== NCU11195 – D-isomer specific 2-hydroxyacid dehydrogenase, Neurospora crassa [A7UVX7] ==

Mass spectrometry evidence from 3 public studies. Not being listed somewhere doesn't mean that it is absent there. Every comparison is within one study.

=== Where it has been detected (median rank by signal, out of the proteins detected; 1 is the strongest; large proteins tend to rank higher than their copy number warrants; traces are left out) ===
conidia — rank 640 of 3600 (1 study)
mycelium — rank 980 of 3600 (1 study)
cultured cells — rank 1200 of 3200 (2 studies, 1100 to 1200)